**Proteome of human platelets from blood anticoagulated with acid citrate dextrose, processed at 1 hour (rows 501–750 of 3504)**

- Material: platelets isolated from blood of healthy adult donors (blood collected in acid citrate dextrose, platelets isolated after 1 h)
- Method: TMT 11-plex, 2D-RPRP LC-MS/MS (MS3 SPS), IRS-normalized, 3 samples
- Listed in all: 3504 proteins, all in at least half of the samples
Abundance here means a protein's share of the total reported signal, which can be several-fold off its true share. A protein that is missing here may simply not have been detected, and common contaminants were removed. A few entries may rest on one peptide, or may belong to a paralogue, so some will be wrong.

| rank | gene | name | abundance (ppm) |
| --- | --- | --- | --- |
| 501 | AP1M1 | AP-1 complex subunit mu-1 | 250 |
| 502 | PDAP1 | 28 kDa heat- and acid-stable phosphoprotein | 250 |
| 503 | TXNDC5 | Thioredoxin domain-containing protein 5 | 250 |
| 504 | OSTF1 | Osteoclast-stimulating factor 1 | 240 |
| 505 | ARAP1 | Arf-GAP with Rho-GAP domain, ANK repeat and PH domain-containing protein 1 | 240 |
| 506 | JAM3 | Junctional adhesion molecule C | 240 |
| 507 | PPP2R1A | Serine/threonine-protein phosphatase 2A 65 kDa regulatory subunit A alpha isoform | 240 |
| 508 | RAB2A | Ras-related protein Rab-2A | 240 |
| 509 | ECE1 | Endothelin-converting enzyme 1 | 240 |
| 510 | BLVRA | Biliverdin reductase A | 240 |
| 511 | PSMD3 | 26S proteasome non-ATPase regulatory subunit 3 | 240 |
| 512 | TMEM30A | Cell cycle control protein 50A | 240 |
| 513 | CAMK1 | Calcium/calmodulin-dependent protein kinase type 1 | 240 |
| 514 | SARDH | Sarcosine dehydrogenase, mitochondrial | 240 |
| 515 | ARPC4 | Actin-related protein 2/3 complex subunit 4 | 240 |
| 516 | GLUD1 | Glutamate dehydrogenase 1, mitochondrial | 230 |
| 517 | PSMD7 | 26S proteasome non-ATPase regulatory subunit 7 | 230 |
| 518 | DNM2 | Dynamin-2 | 230 |
| 519 | HSD17B12 | Very-long-chain 3-oxoacyl-CoA reductase | 230 |
| 520 | MAOB | Amine oxidase [flavin-containing] B | 230 |
| 521 | WASF2 | Actin-binding protein WASF2 | 230 |
| 522 | AP3D1 | AP-3 complex subunit delta-1 | 230 |
| 523 | RPN2 | Dolichyl-diphosphooligosaccharide--protein glycosyltransferase subunit 2 | 230 |
| 524 | RENBP | N-acylglucosamine 2-epimerase | 230 |
| 525 | CPT1A | Carnitine O-palmitoyltransferase 1, liver isoform | 230 |
| 526 | GNA13 | Guanine nucleotide-binding protein subunit alpha-13 | 230 |
| 527 | ABHD16A | Phosphatidylserine lipase ABHD16A | 230 |
| 528 | USP9X | Ubiquitin carboxyl-terminal hydrolase 9X | 230 |
| 529 | EIF2S1 | Eukaryotic translation initiation factor 2 subunit 1 | 230 |
| 530 | SLC9A9 | Sodium/hydrogen exchanger 9 | 230 |
| 531 | PROSER2 | Proline and serine-rich protein 2 | 230 |
| 532 | HUWE1 | E3 ubiquitin-protein ligase HUWE1 | 230 |
| 533 | ATP1A1 | Sodium/potassium-transporting ATPase subunit alpha-1 | 230 |
| 534 | C4A | Complement C4-A | 220 |
| 535 | USP14 | Ubiquitin carboxyl-terminal hydrolase 14 | 220 |
| 536 | ACSL4 | Long-chain-fatty-acid--CoA ligase 4 | 220 |
| 537 | AK1 | Adenylate kinase isoenzyme 1 | 220 |
| 538 | WAS | Actin nucleation-promoting factor WAS | 220 |
| 539 | PACSIN2 | Protein kinase C and casein kinase substrate in neurons protein 2 | 220 |
| 540 | RTN3 | Reticulon-3 | 220 |
| 541 | PRDX4 | Peroxiredoxin-4 | 220 |
| 542 | SLC44A1 | Choline transporter-like protein 1 | 220 |
| 543 | CYB5R1 | NADH-cytochrome b5 reductase 1 | 220 |
| 544 | ATP5PO | ATP synthase peripheral stalk subunit OSCP, mitochondrial | 220 |
| 545 | ANXA7 | Annexin A7 | 220 |
| 546 | SUCLG1 | Succinate--CoA ligase [ADP/GDP-forming] subunit alpha, mitochondrial | 220 |
| 547 | AP1G1 | AP-1 complex subunit gamma-1 | 220 |
| 548 | SEC62 | Translocation protein SEC62 | 220 |
| 549 | GTPBP2 | GTP-binding protein 2 | 220 |
| 550 | RTCB | RNA-splicing ligase RtcB homolog | 220 |
| 551 | IGHM | Immunoglobulin heavy constant mu | 210 |
| 552 | PRDX5 | Peroxiredoxin-5, mitochondrial | 210 |
| 553 | COPG1 | Coatomer subunit gamma-1 | 210 |
| 554 | CLINT1 | Clathrin interactor 1 | 210 |
| 555 | TNIK | TRAF2 and NCK-interacting protein kinase | 210 |
| 556 | ERAP1 | Endoplasmic reticulum aminopeptidase 1 | 210 |
| 557 | EIF2S3 | Eukaryotic translation initiation factor 2 subunit 3 | 210 |
| 558 | TST | Thiosulfate sulfurtransferase | 210 |
| 559 | CD109 | CD109 antigen | 210 |
| 560 | NPLOC4 | Nuclear protein localization protein 4 homolog | 210 |
| 561 | FKBP3 | Peptidyl-prolyl cis-trans isomerase FKBP3 | 210 |
| 562 | TTR | Transthyretin | 210 |
| 563 | DCUN1D1 | DCN1-like protein 1 | 210 |
| 564 | PSME1 | Proteasome activator complex subunit 1 | 210 |
| 565 | CYCS | Cytochrome c | 210 |
| 566 | PPP1R9B | Neurabin-2 | 210 |
| 567 | WDFY1 | WD repeat and FYVE domain-containing protein 1 | 210 |
| 568 | RAC2 | Ras-related C3 botulinum toxin substrate 2 | 210 |
| 569 | FCER1G | High affinity immunoglobulin epsilon receptor subunit gamma | 210 |
| 570 | ATP5ME | ATP synthase F(0) complex subunit e, mitochondrial | 210 |
| 571 | HCLS1 | Hematopoietic lineage cell-specific protein | 210 |
| 572 | MYO18A | Unconventional myosin-XVIIIa | 210 |
| 573 | VPS35 | Vacuolar protein sorting-associated protein 35 | 210 |
| 574 | PPM1A | Protein phosphatase 1A | 210 |
| 575 | CIAPIN1 | Anamorsin | 210 |
| 576 | SLC44A2 | Choline transporter-like protein 2 | 210 |
| 577 | NID2 | Nidogen-2 | 210 |
| 578 | ALAD | Delta-aminolevulinic acid dehydratase | 210 |
| 579 | PACS1 | Phosphofurin acidic cluster sorting protein 1 | 210 |
| 580 | VAPB | Vesicle-associated membrane protein-associated protein B/C | 210 |
| 581 | PSMC3 | 26S proteasome regulatory subunit 6A | 200 |
| 582 | TMED10 | Transmembrane emp24 domain-containing protein 10 | 200 |
| 583 | FLOT1 | Flotillin-1 | 200 |
| 584 | TBCA | Tubulin-specific chaperone A | 200 |
| 585 | USP5 | Ubiquitin carboxyl-terminal hydrolase 5 | 200 |
| 586 | INPP5B | Type II inositol 1,4,5-trisphosphate 5-phosphatase | 200 |
| 587 | ELOC | Elongin-C | 200 |
| 588 | EGF | Pro-epidermal growth factor | 200 |
| 589 | RAB32 | Ras-related protein Rab-32 | 200 |
| 590 | RAB5B | Ras-related protein Rab-5B | 200 |
| 591 | IGHV5-51 | Immunoglobulin heavy variable 5-51 | 200 |
| 592 | NHLRC2 | NHL repeat-containing protein 2 | 200 |
| 593 | LYN | Tyrosine-protein kinase Lyn | 200 |
| 594 | PSMC6 | 26S proteasome regulatory subunit 10B | 200 |
| 595 | ACO1 | Cytoplasmic aconitate hydratase | 200 |
| 596 | AP1B1 | AP-1 complex subunit beta-1 | 200 |
| 597 | STXBP5 | Syntaxin-binding protein 5 | 200 |
| 598 | COPB1 | Coatomer subunit beta | 200 |
| 599 | TPM1 | Tropomyosin alpha-1 chain | 200 |
| 600 | ATE1 | Arginyl-tRNA--protein transferase 1 | 200 |
| 601 | DLD | Dihydrolipoyl dehydrogenase, mitochondrial | 200 |
| 602 | VDAC2 | Non-selective voltage-gated ion channel VDAC2 | 190 |
| 603 | PSMD1 | 26S proteasome non-ATPase regulatory subunit 1 | 190 |
| 604 | RAB3GAP2 | Rab3 GTPase-activating protein non-catalytic subunit | 190 |
| 605 | ESYT2 | Extended synaptotagmin-2 | 190 |
| 606 | EIF4G2 | Eukaryotic translation initiation factor 4 gamma 2 | 190 |
| 607 | TMED2 | Transmembrane emp24 domain-containing protein 2 | 190 |
| 608 | PSMA6 | Proteasome subunit alpha type-6 | 190 |
| 609 | PCYOX1L | Prenylcysteine oxidase 1-like | 190 |
| 610 | RAD23B | UV excision repair protein RAD23 homolog B | 190 |
| 611 | RUFY1 | RUN and FYVE domain-containing protein 1 | 190 |
| 612 | MAVS | Mitochondrial antiviral-signaling protein | 190 |
| 613 | GLOD4 | Glyoxalase domain-containing protein 4 | 190 |
| 614 | ARID1A | AT-rich interactive domain-containing protein 1A | 190 |
| 615 | DNAJB6 | DnaJ homolog subfamily B member 6 | 190 |
| 616 | TARS1 | Threonine--tRNA ligase 1, cytoplasmic | 190 |
| 617 | UQCRC1 | Cytochrome b-c1 complex subunit 1, mitochondrial | 190 |
| 618 | FAH | Fumarylacetoacetase | 190 |
| 619 | TMX1 | Thioredoxin-related transmembrane protein 1 | 190 |
| 620 | SERPINB6 | Serpin B6 | 190 |
| 621 | IST1 | IST1 homolog | 190 |
| 622 | GYG1 | Glycogenin-1 | 190 |
| 623 | PA2G4 | Proliferation-associated protein 2G4 | 190 |
| 624 | ZC3HAV1 | Zinc finger CCCH-type antiviral protein 1 | 190 |
| 625 | DECR1 | 2,4-dienoyl-CoA reductase [(3E)-enoyl-CoA-producing], mitochondrial | 190 |
| 626 | ACADM | Medium-chain specific acyl-CoA dehydrogenase, mitochondrial | 190 |
| 627 | TMEM63A | Mechanosensitive cation channel TMEM63A | 180 |
| 628 | DNM1 | Dynamin-1 | 180 |
| 629 | AKR1B1 | Aldo-keto reductase family 1 member B1 | 180 |
| 630 | INPP5D | Phosphatidylinositol 3,4,5-trisphosphate 5-phosphatase 1 | 180 |
| 631 | GRHPR | Glyoxylate reductase/hydroxypyruvate reductase | 180 |
| 632 | CACYBP | Calcyclin-binding protein | 180 |
| 633 | NAPRT | Nicotinate phosphoribosyltransferase | 180 |
| 634 | CBR1 | Carbonyl reductase [NADPH] 1 | 180 |
| 635 | VDAC1 | Non-selective voltage-gated ion channel VDAC1 | 180 |
| 636 | DCTN3 | Dynactin subunit 3 | 180 |
| 637 | NUDC | Nuclear migration protein nudC | 180 |
| 638 | TRIM58 | E3 ubiquitin-protein ligase TRIM58 | 180 |
| 639 | SH3BGRL2 | SH3 domain-binding glutamic acid-rich-like protein 2 | 180 |
| 640 | IVD | Isovaleryl-CoA dehydrogenase, mitochondrial | 180 |
| 641 | CTPS1 | CTP synthase 1 | 180 |
| 642 | ESAM | Endothelial cell-selective adhesion molecule | 180 |
| 643 | EPS15L1 | Epidermal growth factor receptor substrate 15-like 1 | 180 |
| 644 | EIF3A | Eukaryotic translation initiation factor 3 subunit A | 180 |
| 645 | KIAA0513 | Uncharacterized protein KIAA0513 | 180 |
| 646 | CAPZA2 | F-actin-capping protein subunit alpha-2 | 180 |
| 647 | DOK2 | Docking protein 2 | 180 |
| 648 | PRKG1 | cGMP-dependent protein kinase 1 | 180 |
| 649 | PSMC4 | 26S proteasome regulatory subunit 6B | 180 |
| 650 | ETFB | Electron transfer flavoprotein subunit beta | 180 |
| 651 | AP2M1 | AP-2 complex subunit mu | 180 |
| 652 | ARHGAP10 | Rho GTPase-activating protein 10 | 180 |
| 653 | IGLC2 | Immunoglobulin lambda constant 2 | 180 |
| 654 | SCYL2 | SCY1-like protein 2 | 180 |
| 655 | SLAIN2 | SLAIN motif-containing protein 2 | 180 |
| 656 | RAB18 | Ras-related protein Rab-18 | 180 |
| 657 | FRMD4B | FERM domain-containing protein 4B | 180 |
| 658 | TPD52L2 | Tumor protein D54 | 180 |
| 659 | CLIP1 | CAP-Gly domain-containing linker protein 1 | 180 |
| 660 | SNX5 | Sorting nexin-5 | 180 |
| 661 | PLS3 | Plastin-3 | 180 |
| 662 | C1orf198 | Uncharacterized protein C1orf198 | 170 |
| 663 | ITPR2 | Inositol 1,4,5-trisphosphate-gated calcium channel ITPR2 | 170 |
| 664 | GUCY1A1 | Guanylate cyclase soluble subunit alpha-1 | 170 |
| 665 | AP2B1 | AP-2 complex subunit beta | 170 |
| 666 | DENND3 | DENN domain-containing protein 3 | 170 |
| 667 | GART | Trifunctional purine biosynthetic protein adenosine-3 | 170 |
| 668 | PSMD8 | 26S proteasome non-ATPase regulatory subunit 8 | 170 |
| 669 | NT5C3A | Cytosolic 5'-nucleotidase 3A | 170 |
| 670 | HTT | Huntingtin | 170 |
| 671 | TYMP | Thymidine phosphorylase | 170 |
| 672 | CMPK1 | UMP-CMP kinase | 170 |
| 673 | DOCK10 | Dedicator of cytokinesis protein 10 | 170 |
| 674 | MESD | LRP chaperone MESD | 170 |
| 675 | CYRIB | CYFIP-related Rac1 interactor B | 170 |
| 676 | LGALSL | Galectin-related protein | 170 |
| 677 | SYNCRIP | Heterogeneous nuclear ribonucleoprotein Q | 170 |
| 678 | PTPN1 | Tyrosine-protein phosphatase non-receptor type 1 | 170 |
| 679 | GNB1 | Guanine nucleotide-binding protein G(I)/G(S)/G(T) subunit beta-1 | 170 |
| 680 | GNAI2 | Guanine nucleotide-binding protein G(i) subunit alpha-2 | 170 |
| 681 | GLO1 | Lactoylglutathione lyase | 170 |
| 682 | DDOST | Dolichyl-diphosphooligosaccharide--protein glycosyltransferase 48 kDa subunit | 170 |
| 683 | SQOR | Sulfide:quinone oxidoreductase, mitochondrial | 170 |
| 684 | RAB6B | Ras-related protein Rab-6B | 170 |
| 685 | AHCY | Adenosylhomocysteinase | 170 |
| 686 | DDB1 | DNA damage-binding protein 1 | 170 |
| 687 | ZZEF1 | Zinc finger ZZ-type and EF-hand domain-containing protein 1 | 170 |
| 688 | ENDOD1 | Endonuclease domain-containing 1 protein | 170 |
| 689 | DYNC1LI1 | Cytoplasmic dynein 1 light intermediate chain 1 | 170 |
| 690 | COPS4 | COP9 signalosome complex subunit 4 | 170 |
| 691 | DCXR | L-xylulose reductase | 170 |
| 692 | GSTK1 | Glutathione S-transferase kappa 1 | 160 |
| 693 | CSE1L | Exportin-2 | 160 |
| 694 | CNDP2 | Cytosolic non-specific dipeptidase | 160 |
| 695 | DUSP3 | Dual specificity protein phosphatase 3 | 160 |
| 696 | ECHS1 | Enoyl-CoA hydratase, mitochondrial | 160 |
| 697 | DOK3 | Docking protein 3 | 160 |
| 698 | ABHD14B | Putative protein-lysine deacylase ABHD14B | 160 |
| 699 | IGLL5 | Immunoglobulin lambda-like polypeptide 5 | 160 |
| 700 | RHOA | Transforming protein RhoA | 160 |
| 701 | QARS1 | Glutamine--tRNA ligase | 160 |
| 702 | NSFL1C | NSFL1 cofactor p47 | 160 |
| 703 | SNX12 | Sorting nexin-12 | 160 |
| 704 | PSMB10 | Proteasome subunit beta type-10 | 160 |
| 705 | ERP44 | Endoplasmic reticulum resident protein 44 | 160 |
| 706 | RNH1 | Ribonuclease inhibitor | 160 |
| 707 | F2RL3 | Proteinase-activated receptor 4 | 160 |
| 708 | NAPG | Gamma-soluble NSF attachment protein | 160 |
| 709 | EMC1 | ER membrane protein complex subunit 1 | 160 |
| 710 | EML4 | Echinoderm microtubule-associated protein-like 4 | 160 |
| 711 | DAPP1 | Dual adapter for phosphotyrosine and 3-phosphotyrosine and 3-phosphoinositide | 160 |
| 712 | PITPNB | Phosphatidylinositol transfer protein beta isoform | 160 |
| 713 | CRACD | Capping protein-inhibiting regulator of actin dynamics | 160 |
| 714 | DOK1 | Docking protein 1 | 160 |
| 715 | TMED7 | Transmembrane emp24 domain-containing protein 7 | 160 |
| 716 | CHMP4B | Charged multivesicular body protein 4b | 160 |
| 717 | VWA5A | von Willebrand factor A domain-containing protein 5A | 160 |
| 718 | PREP | Prolyl endopeptidase | 160 |
| 719 | TOMM70 | Mitochondrial import receptor subunit TOM70 | 160 |
| 720 | MTMR12 | Myotubularin-related protein 12 | 160 |
| 721 | ADCY6 | Adenylate cyclase type 6 | 160 |
| 722 | SERPINB9 | Serpin B9 | 160 |
| 723 | HGS | Hepatocyte growth factor-regulated tyrosine kinase substrate | 160 |
| 724 | XPO7 | Exportin-7 | 160 |
| 725 | PPP6C | Serine/threonine-protein phosphatase 6 catalytic subunit | 160 |
| 726 | WARS1 | Tryptophan--tRNA ligase, cytoplasmic | 160 |
| 727 | PTP4A2 | Protein tyrosine phosphatase type IVA 2 | 160 |
| 728 | CAPZA1 | F-actin-capping protein subunit alpha-1 | 160 |
| 729 | ENO2 | Gamma-enolase | 160 |
| 730 | OCIAD1 | OCIA domain-containing protein 1 | 160 |
| 731 | TUBG1 | Tubulin gamma-1 chain | 160 |
| 732 | SARS1 | Serine--tRNA ligase, cytoplasmic | 160 |
| 733 | ABCC4 | ATP-binding cassette sub-family C member 4 | 160 |
| 734 | ECPAS | Proteasome adapter and scaffold protein ECM29 | 160 |
| 735 | CD47 | Leukocyte surface antigen CD47 | 160 |
| 736 | STXBP3 | Syntaxin-binding protein 3 | 150 |
| 737 | SLC25A5 | ADP/ATP translocase 2 | 150 |
| 738 | PICALM | Phosphatidylinositol-binding clathrin assembly protein | 150 |
| 739 | ATIC | Bifunctional purine biosynthesis protein ATIC | 150 |
| 740 | ARHGEF7 | Rho guanine nucleotide exchange factor 7 | 150 |
| 741 | GAPVD1 | GTPase-activating protein and VPS9 domain-containing protein 1 | 150 |
| 742 | PLA2G4A | Cytosolic phospholipase A2 | 150 |
| 743 | VTA1 | Vacuolar protein sorting-associated protein VTA1 homolog | 150 |
| 744 | CD84 | SLAM family member 5 | 150 |
| 745 | GIT1 | ARF GTPase-activating protein GIT1 | 150 |
| 746 | RAB3GAP1 | Rab3 GTPase-activating protein catalytic subunit | 150 |
| 747 | PAK2 | Serine/threonine-protein kinase PAK 2 | 150 |
| 748 | SDHA | Succinate dehydrogenase [ubiquinone] flavoprotein subunit, mitochondrial | 150 |
| 749 | NIPSNAP2 | Protein NipSnap homolog 2 | 150 |
| 750 | ITIH4 | Inter-alpha-trypsin inhibitor heavy chain H4 | 150 |